Title: Kinesin Light Chain (klc-1) in Caenorhabditis elegans [H9G2T2]

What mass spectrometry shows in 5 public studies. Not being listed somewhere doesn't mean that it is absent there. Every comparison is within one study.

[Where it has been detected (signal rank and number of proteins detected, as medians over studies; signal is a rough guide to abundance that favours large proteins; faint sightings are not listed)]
* whole organism: #2400 of 4800 (2 studies, 2300 to 2600)
* young adult: #3400 of 5200 (2 studies, 3300 to 3500)

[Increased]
* 1-day-old adult Caenorhabditis elegans wild-type worms | cisplatin (300 ug/ml, 6 h) vs untreated | 1.3-fold (n=4)

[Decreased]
* insoluble protein aggregates from Caenorhabditis elegans | day 6 vs day 0, wild type | quantified only in wt D0 (n=3)